**Proteins from human HEK293T cell extract captured by immobilized ubiquitin compared with empty Strep-Tactin beads**

Recombinant ubiquitin carrying an N-terminal Strep-II tag was bound to Strep-Tactin beads and incubated with whole-cell extract from human HEK293T cells. Bound proteins were eluted with desthiobiotin and compared with those retained by beads without bait. This control comparison identifies cellular proteins enriched on unmodified monomeric ubiquitin under these conditions.

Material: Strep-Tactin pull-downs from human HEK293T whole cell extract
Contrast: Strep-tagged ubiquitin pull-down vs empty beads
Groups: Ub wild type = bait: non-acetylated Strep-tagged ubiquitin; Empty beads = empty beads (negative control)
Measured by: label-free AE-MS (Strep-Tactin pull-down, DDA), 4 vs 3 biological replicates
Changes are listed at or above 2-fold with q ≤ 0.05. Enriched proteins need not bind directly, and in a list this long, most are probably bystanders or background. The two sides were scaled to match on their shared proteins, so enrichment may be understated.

Of 1122 proteins compared, 291 were enriched.

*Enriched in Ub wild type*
E3 ubiquitin-protein ligase HUWE1 (HUWE1): 1400×, 4/4 agree; Ubiquitin carboxyl-terminal hydrolase 5 (USP5): 900×, 4/4 agree; Probable E3 ubiquitin-protein ligase HERC1 (HERC1): 460×, 4/4 agree; Large proline-rich protein BAG6 (BAG6): 250×, 4/4 agree; ATPase WRNIP1 (WRNIP1): 230×, 4/4 agree; BRCA1-associated protein (BRAP): 220×, 4/4 agree; E3 ubiquitin-protein ligase HERC2 (HERC2): 210×, 4/4 agree; E3 ubiquitin-protein ligase HECTD1 (HECTD1): 180×, 4/4 agree; Ubiquitin carboxyl-terminal hydrolase 3 (USP3): 180×, 4/4 agree; E3 ubiquitin-protein ligase UBR5 (UBR5): 140×, 4/4 agree; E3 ubiquitin-protein ligase XIAP (XIAP): 140×, 4/4 agree; E3 ubiquitin-protein transferase RMND5A (RMND5A): 140×, 4/4 agree; Ubiquitin thioesterase OTUB1 (OTUB1): 140×, 4/4 agree.
Armadillo repeat-containing protein 8 (ARMC8): 120×, 4/4 agree; Ran-binding protein 9 (RANBP9): 120×, 4/4 agree; Ubiquitin carboxyl-terminal hydrolase isozyme L1 (UCHL1): 120×, 4/4 agree; 26S proteasome regulatory subunit 4 (PSMC1): 110×, 4/4 agree; OTU domain-containing protein 5 (OTUD5): 110×, 4/4 agree; Ubiquitin carboxyl-terminal hydrolase 24 (USP24): 110×, 4/4 agree; Ubiquitin carboxyl-terminal hydrolase 9X (USP9X): 100×, 4/4 agree; Diablo IAP-binding mitochondrial protein (DIABLO): 98×, 4/4 agree; DDB1- and CUL4-associated factor 1 (DCAF1): 94×, 4/4 agree; Ubiquitin-like modifier-activating enzyme 6 (UBA6): 92×, 4/4 agree; 26S proteasome regulatory subunit 10B (PSMC6): 89×, 4/4 agree; 26S proteasome non-ATPase regulatory subunit 12 (PSMD12): 88×, 4/4 agree; Cullin-2 (CUL2): 87×, 4/4 agree.
(E3-independent) E2 ubiquitin-conjugating enzyme (UBE2O): 81×, 4/4 agree; 26S proteasome regulatory subunit 7 (PSMC2): 81×, 4/4 agree; E3 ubiquitin-protein ligase MYCBP2 (MYCBP2): 77×, 4/4 agree; Ubiquitin carboxyl-terminal hydrolase isozyme L5 (UCHL5): 75×, 4/4 agree; 26S proteasome non-ATPase regulatory subunit 1 (PSMD1): 70×, 4/4 agree; 26S proteasome regulatory subunit 8 (PSMC5): 69×, 4/4 agree; E3 ubiquitin-protein ligase RAD18 (RAD18): 68×, 4/4 agree; 26S proteasome non-ATPase regulatory subunit 13 (PSMD13): 63×, 4/4 agree; 2-oxoglutarate dehydrogenase complex component E1 (OGDH): 62×, 4/4 agree; 26S proteasome regulatory subunit 6B (PSMC4): 60×, 4/4 agree; Ubiquitin carboxyl-terminal hydrolase 14 (USP14): 59×, 4/4 agree; E3 ubiquitin-protein ligase UBR2 (UBR2): 58×, 4/4 agree; Glutamate dehydrogenase 1, mitochondrial (GLUD1/GLUD2): 57×, 4/4 agree.
WD repeat-containing protein 26 (WDR26): 57×, 4/4 agree; Ubiquitin-like protein 4A (UBL4A): 54×, 4/4 agree; E3 ubiquitin-protein ligase UBR1 (UBR1): 54×, 4/4 agree; Muskelin (MKLN1): 54×, 4/4 agree; E3 ubiquitin-protein ligase RNF126 (RNF126): 53×, 4/4 agree; Glucose-induced degradation protein 8 homolog (GID8): 50×, 4/4 agree; 26S proteasome non-ATPase regulatory subunit 14 (PSMD14): 46×, 4/4 agree; TRPM8 channel-associated factor 1 (TCAF1): 42×, 4/4 agree; 26S proteasome non-ATPase regulatory subunit 2 (PSMD2): 41×, 4/4 agree; 26S proteasome non-ATPase regulatory subunit 7 (PSMD7): 38×, 4/4 agree; Trifunctional enzyme subunit alpha, mitochondrial (HADHA): 37×, 4/4 agree; 26S proteasome non-ATPase regulatory subunit 11 (PSMD11): 34×, 4/4 agree; 26S proteasome non-ATPase regulatory subunit 8 (PSMD8): 34×, 4/4 agree.
Neuralized-like protein 4 (NEURL4): 34×, 4/4 agree; Cullin-1 (CUL1): 33×, 4/4 agree; 26S proteasome non-ATPase regulatory subunit 3 (PSMD3): 30×, 4/4 agree; Melanoma-associated antigen D1 (MAGED1): 30×, 4/4 agree; Proteasome subunit beta type-5 (PSMB5): 28×, 4/4 agree; Ubiquitin-associated domain-containing protein 1 (UBAC1): 28×, 4/4 agree; Glucose-induced degradation protein 4 homolog (GID4): 28×, 4/4 agree; Helicase-like transcription factor (HLTF): 28×, 4/4 agree; 26S proteasome non-ATPase regulatory subunit 4 (PSMD4): 27×, 4/4 agree; Lys-63-specific deubiquitinase BRCC36 (BRCC3): 27×, 4/4 agree; Proteasome subunit beta type-4 (PSMB4): 26×, 4/4 agree; Acyl-coenzyme A thioesterase 9, mitochondrial (ACOT9): 26×, 4/4 agree; Proteasome subunit beta type-1 (PSMB1): 26×, 4/4 agree.
Ras GTPase-activating-like protein IQGAP3 (IQGAP3): 26×, 4/4 agree; Proteasome subunit beta type-3 (PSMB3): 26×, 4/4 agree; 26S proteasome regulatory subunit 6A (PSMC3): 26×, 4/4 agree; Trifunctional enzyme subunit beta, mitochondrial (HADHB): 25×, 4/4 agree; 26S proteasome non-ATPase regulatory subunit 6 (PSMD6): 25×, 4/4 agree; Dihydrolipoyllysine-residue succinyltransferase component of 2-oxoglutarate dehydrogenase complex, mitochondrial (DLST): 24×, 4/4 agree; Proteasome subunit beta type-2 (PSMB2): 24×, 4/4 agree; Zinc finger ZZ-type and EF-hand domain-containing protein 1 (ZZEF1): 24×, 4/4 agree; Ubiquitin carboxyl-terminal hydrolase isozyme L3 (UCHL3): 23×, 4/4 agree; Proteasomal ubiquitin receptor ADRM1 (ADRM1): 22×, 4/4 agree; Non-selective voltage-gated ion channel VDAC2 (VDAC2): 21×, 4/4 agree; Proteasome subunit alpha type-3 (PSMA3): 20×, 4/4 agree; Protein deacetylase HDAC6 (HDAC6): 20×, 4/4 agree.
Ubiquitin-like modifier-activating enzyme 1 (UBA1): 19×, 4/4 agree; DnaJ homolog subfamily C member 13 (DNAJC13): 19×, 4/4 agree; Spartin (SPART): 19×, 4/4 agree; Serine/threonine-protein kinase RIO3 (RIOK3): 19×, 4/4 agree; Proteasome subunit alpha type-1 (PSMA1): 18×, 4/4 agree; Proteasome subunit beta type-7 (PSMB7): 18×, 4/4 agree; BRISC and BRCA1-A complex member 2 (BABAM2): 17×, 4/4 agree; Dual E2 ubiquitin-conjugating enzyme/E3 ubiquitin-protein ligase BIRC6 (BIRC6): 16×, 4/4 agree; Sec1 family domain-containing protein 1 (SCFD1): 15×, 4/4 agree; Proteasome subunit alpha type-6 (PSMA6): 15×, 4/4 agree; Ubiquitin-conjugating enzyme E2 E1 (UBE2E1): 14×, 4/4 agree; Tubulin beta-6 chain (TUBB6): 14×, 4/4 agree; Proteasome subunit beta type-6 (PSMB6): 14×, 4/4 agree.
Proteasome subunit alpha type-2 (PSMA2): 14×, 4/4 agree; Lon protease homolog, mitochondrial (LONP1): 14×, 4/4 agree; Lymphoid-specific helicase (HELLS): 13×, 3/3 agree; Non-selective voltage-gated ion channel VDAC1 (VDAC1): 13×, 4/4 agree; Cullin-4B (CUL4B): 13×, 4/4 agree; Mitochondrial import inner membrane translocase subunit Tim8 A (TIMM8A): 12×, 4/4 agree; Calnexin (CANX): 11×, 4/4 agree; Tubulin alpha-1A chain (TUBA1A/TUBA3E): 11×, 4/4 agree; E3 ubiquitin-protein ligase TRIP12 (TRIP12): 11×, 4/4 agree; Proteasome subunit alpha type-7 (PSMA7): 11×, 4/4 agree; Enoyl-CoA delta isomerase 2 (ECI2): 10×, 4/4 agree; ADP/ATP translocase 2 (SLC25A5): 9.7×, 4/4 agree; Proteasome subunit alpha type-4 (PSMA4): 9.5×, 4/4 agree.
Dolichyl-diphosphooligosaccharide--protein glycosyltransferase subunit 1 (RPN1): 9.5×, 4/4 agree; Epidermal growth factor receptor substrate 15 (EPS15): 9.5×, 3/3 agree; Citrate synthase, mitochondrial (CS): 9.2×, 4/4 agree; Tubulin alpha-1C chain (TUBA1C): 8.8×, 4/4 agree; Extended synaptotagmin-1 (ESYT1): 8.8×, 4/4 agree; Mitochondrial-processing peptidase subunit beta (PMPCB): 8.6×, 4/4 agree; Proteasome subunit alpha type-5 (PSMA5): 8.5×, 4/4 agree; Tubulin beta-8 chain (TUBB8): 8.4×, 4/4 agree; Multifunctional protein CAD (CAD): 8.4×, 4/4 agree; Insulin receptor substrate 4 (IRS4): 8.3×, 4/4 agree; Transmembrane emp24 domain-containing protein 10 (TMED10): 8.3×, 4/4 agree; E3 ubiquitin-protein ligase KCMF1 (KCMF1): 8.2×, 4/4 agree; E3 ubiquitin-protein ligase UBR4 (UBR4): 8.2×, 4/4 agree.
tRNA (34-2'-O)-methyltransferase regulator WDR6 (WDR6): 8.2×, 4/4 agree; Protein ZNRD2 (ZNRD2): 8×, 4/4 agree; Tubulin beta-4B chain (TUBB4B): 7.7×, 4/4 agree; Mitochondrial import inner membrane translocase subunit Tim13 (TIMM13): 7.5×, 4/4 agree; Leucine-rich PPR motif-containing protein, mitochondrial (LRPPRC): 7.4×, 4/4 agree; Delta(3,5)-Delta(2,4)-dienoyl-CoA isomerase, mitochondrial (ECH1): 7.4×, 4/4 agree; Tubulin alpha-1B chain (TUBA1B): 7.3×, 4/4 agree; BAG family molecular chaperone regulator 2 (BAG2): 7.2×, 4/4 agree; ATP synthase F(1) complex subunit gamma, mitochondrial (ATP5F1C): 7.2×, 4/4 agree; UV excision repair protein RAD23 homolog B (RAD23B): 7×, 4/4 agree; Tubulin beta chain (TUBB): 7×, 4/4 agree; E3 ubiquitin-protein ligase HECTD3 (HECTD3): 6.9×, 4/4 agree; Ribosomal biogenesis protein LAS1L (LAS1L): 6.8×, 4/4 agree.
Mitochondrial import inner membrane translocase subunit Tim8 B (TIMM8B): 6.7×, 4/4 agree; Membrane-associated progesterone receptor component 1 (PGRMC1): 6.6×, 4/4 agree; 26S proteasome non-ATPase regulatory subunit 10 (PSMD10): 6.4×, 4/4 agree; Ubiquitin carboxyl-terminal hydrolase 15 (USP15): 6.2×, 4/4 agree; Prohibitin 1 (PHB1): 5.8×, 4/4 agree; Cytochrome b5 (CYB5A): 5.8×, 2/2 agree; TRAF-type zinc finger domain-containing protein 1 (TRAFD1): 5.7×, 4/4 agree; COP9 signalosome complex subunit 2 (COPS2): 5.7×, 4/4 agree; Kelch domain-containing protein 3 (KLHDC3): 5.6×, 4/4 agree; Aldehyde dehydrogenase X, mitochondrial (ALDH1B1): 5.6×, 4/4 agree; Mitochondrial-processing peptidase subunit alpha (PMPCA): 5.6×, 4/4 agree; Sequestosome-1 (SQSTM1): 5.5×, 4/4 agree; Alpha-ketoglutarate dehydrogenase component 4 (KGD4): 5.5×, 4/4 agree.
Protein NipSnap homolog 1 (NIPSNAP1): 5.3×, 4/4 agree; E3 ubiquitin-protein ligase TRIM32 (TRIM32): 5.3×, 4/4 agree; Small ribosomal subunit protein mS29 (DAP3): 5.3×, 4/4 agree; Cytochrome b-c1 complex subunit 2, mitochondrial (UQCRC2): 5.3×, 4/4 agree; Cell cycle and apoptosis regulator protein 2 (CCAR2): 5.2×, 4/4 agree; Desumoylating isopeptidase 1 (DESI1): 5.2×, 4/4 agree; NADH dehydrogenase [ubiquinone] iron-sulfur protein 2, mitochondrial (NDUFS2): 5.1×, 4/4 agree; CCR4-NOT transcription complex subunit 1 (CNOT1): 4.8×, 4/4 agree; Kinesin-like protein KIF11 (KIF11): 4.8×, 4/4 agree; Acyl-CoA dehydrogenase family member 11 (ACAD11): 4.8×, 4/4 agree; Nuclear protein localization protein 4 homolog (NPLOC4): 4.7×, 4/4 agree; cAMP-dependent protein kinase type I-alpha regulatory subunit (PRKAR1A): 4.6×, 4/4 agree; Ubiquitin-conjugating enzyme E2 A (UBE2A): 4.5×, 4/4 agree.
Isocitrate dehydrogenase [NAD] subunit alpha, mitochondrial (IDH3A): 4.1×, 4/4 agree; NADH dehydrogenase [ubiquinone] iron-sulfur protein 3, mitochondrial (NDUFS3): 4.1×, 4/4 agree; Anaphase-promoting complex subunit 1 (ANAPC1): 4.1×, 4/4 agree; DNA-directed RNA polymerase II subunit RPB2 (POLR2B): 4.1×, 4/4 agree; Xaa-Pro aminopeptidase 3 (XPNPEP3): 4×, 4/4 agree; Tubulin beta-2B chain (TUBB2B): 4×, 4/4 agree; Proteasome inhibitor PI31 subunit (PSMF1): 4×, 4/4 agree; UV excision repair protein RAD23 homolog A (RAD23A): 4×, 4/4 agree; Reticulon-4 (RTN4): 3.9×, 4/4 agree; Histone H3.2 (H3C15): 3.9×, 4/4 agree; Sal-like protein 2 (SALL2): 3.8×, 3/3 agree; Telomere length regulation protein TEL2 homolog (TELO2): 3.8×, 4/4 agree; Melanoma-associated antigen D2 (MAGED2): 3.8×, 4/4 agree.
Delta-1-pyrroline-5-carboxylate synthase (ALDH18A1): 3.8×, 4/4 agree; Kinectin (KTN1): 3.8×, 4/4 agree; COP9 signalosome complex subunit 7b (COPS7B): 3.7×, 2/2 agree; ATPase GET3 (GET3): 3.7×, 4/4 agree; mRNA export factor RAE1 (RAE1): 3.6×, 4/4 agree; Tubulin beta-4A chain (TUBB4A): 3.6×, 4/4 agree; COP9 signalosome complex subunit 3 (COPS3): 3.6×, 4/4 agree; Gem-associated protein 4 (GEMIN4): 3.5×, 4/4 agree; Reticulocalbin-2 (RCN2): 3.5×, 4/4 agree; E3 SUMO-protein ligase RanBP2 (RANBP2): 3.5×, 4/4 agree; Aspartate--tRNA ligase, mitochondrial (DARS2): 3.5×, 4/4 agree; Golgin subfamily B member 1 (GOLGB1): 3.5×, 4/4 agree; Structural maintenance of chromosomes protein 1A (SMC1A): 3.5×, 4/4 agree.
DNA polymerase delta catalytic subunit (POLD1): 3.5×, 4/4 agree; Stalled ribosome sensor GCN1 (GCN1): 3.4×, 4/4 agree; Proteasome assembly chaperone 1 (PSMG1): 3.3×, 2/2 agree; Transitional endoplasmic reticulum ATPase (VCP): 3.3×, 4/4 agree; Rho guanine nucleotide exchange factor 2 (ARHGEF2): 3.3×, 4/4 agree; Polynucleotide 5'-hydroxyl-kinase NOL9 (NOL9): 3.3×, 4/4 agree; COP9 signalosome complex subunit 1 (GPS1): 3.3×, 4/4 agree; COP9 signalosome complex subunit 6 (COPS6): 3.3×, 4/4 agree; Telomere-associated protein RIF1 (RIF1): 3.3×, 4/4 agree; COP9 signalosome complex subunit 5 (COPS5): 3.3×, 4/4 agree; Cytochrome c oxidase subunit 5A, mitochondrial (COX5A): 3.2×, 4/4 agree; Palmitoyl-protein thioesterase ABHD10, mitochondrial (ABHD10): 3.2×, 4/4 agree; Ubiquitin carboxyl-terminal hydrolase 7 (USP7): 3×, 4/4 agree.
DnaJ homolog subfamily A member 3, mitochondrial (DNAJA3): 3×, 4/4 agree; Glucocorticoid receptor (NR3C1): 3×, 4/4 agree; Medium-chain specific acyl-CoA dehydrogenase, mitochondrial (ACADM): 3×, 4/4 agree; Catenin delta-1 (CTNND1): 2.9×, 4/4 agree; Dolichyl-diphosphooligosaccharide--protein glycosyltransferase subunit 2 (RPN2): 2.9×, 4/4 agree; Nucleolar protein 58 (NOP58): 2.8×, 2/2 agree; 3-hydroxyacyl-CoA dehydrogenase type-2 (HSD17B10): 2.6×, 4/4 agree; Succinate dehydrogenase [ubiquinone] flavoprotein subunit, mitochondrial (SDHA): 2.6×, 4/4 agree; COP9 signalosome complex subunit 4 (COPS4): 2.5×, 4/4 agree; Kelch-like protein 13 (KLHL13): 2.5×, 4/4 agree; X-ray repair cross-complementing protein 5 (XRCC5): 2.5×, 4/4 agree; X-ray repair cross-complementing protein 6 (XRCC6): 2.3×, 4/4 agree; Ataxin-10 (ATXN10): 2.3×, 2/2 agree.
PAT complex subunit CCDC47 (CCDC47): 2.3×, 3/3 agree; Phenylalanine--tRNA ligase alpha subunit (FARSA): 2.2×, 4/4 agree; DnaJ homolog subfamily A member 2 (DNAJA2): 2.1×, 4/4 agree; Elongator complex protein 1 (ELP1): 2.1×, 4/4 agree.

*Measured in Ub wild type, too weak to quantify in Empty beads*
Ubiquitin-protein ligase E3A (UBE3A): 4/4 replicates; E3 ubiquitin-protein ligase RNF31 (RNF31): 4/4 replicates; F-box only protein 7 (FBXO7): 4/4 replicates; Ran-binding protein 10 (RANBP10): 4/4 replicates; Protein yippee-like 5 (YPEL5): 4/4 replicates; E3 ubiquitin-protein ligase UBR3 (UBR3): 4/4 replicates; Protein fem-1 homolog B (FEM1B): 4/4 replicates; E3 ubiquitin-protein ligase RNF115 (RNF115): 4/4 replicates; Probable E3 ubiquitin-protein ligase HERC3 (HERC3): 4/4 replicates; TRAF-interacting protein with FHA domain-containing protein A (TIFA): 4/4 replicates; E3 ubiquitin-protein ligase RLIM (RLIM): 4/4 replicates; Amyloid protein-binding protein 2 (APPBP2): 4/4 replicates; BRISC complex subunit Abraxas 2 (ABRAXAS2): 4/4 replicates; F-box/SPRY domain-containing protein 1 (FBXO45): 4/4 replicates; SPRY domain-containing protein 3 (SPRYD3): 4/4 replicates; Zinc finger MYND domain-containing protein 19 (ZMYND19): 4/4 replicates; SURP and G-patch domain-containing protein 2 (SUGP2): 4/4 replicates; Erlin-2 (ERLIN2): 4/4 replicates; E3 ubiquitin-protein ligase SIAH1 (SIAH1): 4/4 replicates; Sterol-4-alpha-carboxylate 3-dehydrogenase, decarboxylating (NSDHL): 4/4 replicates; Protein arginine N-methyltransferase 9 (PRMT9): 4/4 replicates; Zinc finger TRAF-type-containing protein 1 (ZFTRAF1): 4/4 replicates; Serine protease HTRA2, mitochondrial (HTRA2): 4/4 replicates; Kelch-like protein 22 (KLHL22): 4/4 replicates; Abnormal spindle-like microcephaly-associated protein (ASPM): 4/4 replicates.
Protein NipSnap homolog 2 (NIPSNAP2): 4/4 replicates; Lanosterol 14-alpha demethylase (CYP51A1): 4/4 replicates; RanBP-type and C3HC4-type zinc finger-containing protein 1 (RBCK1): 4/4 replicates; Ubiquitin carboxyl-terminal hydrolase MINDY-1 (MINDY1): 4/4 replicates; Centrosomal protein of 78 kDa (CEP78): 4/4 replicates; Very-long-chain enoyl-CoA reductase (TECR): 4/4 replicates; NADH dehydrogenase [ubiquinone] 1 alpha subcomplex subunit 6 (NDUFA6): 4/4 replicates; Prolyl 4-hydroxylase subunit alpha-2 (P4HA2): 4/4 replicates; Melanoma-associated antigen D4 (MAGED4): 4/4 replicates; Kelch-like protein 25 (KLHL25): 4/4 replicates; DnaJ homolog subfamily B member 6 (DNAJB6): 4/4 replicates; Proteasome activator complex subunit 4 (PSME4): 4/4 replicates; Protein TASOR (TASOR): 4/4 replicates; Dehydrogenase/reductase SDR family member 7 (DHRS7): 4/4 replicates; CAAX prenyl protease 1 homolog (ZMPSTE24): 4/4 replicates; HCLS1-associated protein X-1 (HAX1): 4/4 replicates; Retinol dehydrogenase 11 (RDH11): 4/4 replicates; Dolichol-phosphate mannosyltransferase subunit 1 (DPM1): 4/4 replicates; Condensin-2 complex subunit G2 (NCAPG2): 4/4 replicates; Lanosterol synthase (LSS): 4/4 replicates; NADPH--cytochrome P450 reductase (POR): 4/4 replicates; Fanconi anemia group A protein (FANCA): 4/4 replicates; Adipocyte plasma membrane-associated protein (APMAP): 4/4 replicates; Ankyrin repeat domain-containing protein 13A (ANKRD13A): 4/4 replicates; Calpain-15 (CAPN15): 4/4 replicates.
Aladin (AAAS): 4/4 replicates; ER degradation-enhancing alpha-mannosidase-like protein 3 (EDEM3): 4/4 replicates; Heme oxygenase 1 (HMOX1): 4/4 replicates; Up-regulator of cell proliferation (URGCP): 4/4 replicates; Microtubule cross-linking factor 3 (MTCL3): 4/4 replicates; E3 ubiquitin-protein ligase RFWD3 (RFWD3): 4/4 replicates; ATP synthase peripheral stalk subunit OSCP, mitochondrial (ATP5PO): 4/4 replicates; Tubulin-specific chaperone D (TBCD): 4/4 replicates; Type-1 angiotensin II receptor-associated protein (AGTRAP): 4/4 replicates; Cohesin subunit SA-2 (STAG2): 4/4 replicates; Cytoskeleton-associated protein 4 (CKAP4): 4/4 replicates; FAS-associated factor 1 (FAF1): 4/4 replicates; Ubiquitin carboxyl-terminal hydrolase 11 (USP11): 4/4 replicates; RCC1 and BTB domain-containing protein 1 (RCBTB1): 4/4 replicates; Peptidyl-prolyl cis-trans isomerase FKBP8 (FKBP8): 4/4 replicates; ATPase family gene 2 protein homolog A (AFG2A): 4/4 replicates; Metaxin-1 (MTX1): 4/4 replicates; Neurochondrin (NCDN): 4/4 replicates; ATPase family AAA domain-containing protein 3A (ATAD3A): 4/4 replicates; Receptor expression-enhancing protein 5 (REEP5): 4/4 replicates; Armadillo repeat-containing X-linked protein 5 (ARMCX5): 4/4 replicates; Fanconi anemia group G protein (FANCG): 4/4 replicates; Diacylglycerol lipase-beta (DAGLB): 4/4 replicates; Small ribosomal subunit protein uS9m (MRPS9): 4/4 replicates; N-acylneuraminate cytidylyltransferase (CMAS): 4/4 replicates.
Fanconi anemia group I protein (FANCI): 4/4 replicates; RING finger and CHY zinc finger domain-containing protein 1 (RCHY1): 4/4 replicates; Phosphoinositide 3-kinase regulatory subunit 4 (PIK3R4): 4/4 replicates; AP-5 complex subunit mu-1 (AP5M1): 4/4 replicates.

The most strongly enriched proteins are classic ubiquitin-handling factors: HECT-type E3 ligases (HUWE1, HERC1, HERC2, UBR5), deubiquitinases (USP5, USP3, OTUB1, UCHL1), and ATPase subunits of the 19S proteasome regulatory particle. Several members of the CTLH E3 complex (RANBP9, ARMC8, RMND5A, YPEL5, RANBP10) also appear together. Binding occurred in lysate, so captured proteins may be indirect partners bound through other proteins rather than direct ubiquitin binders.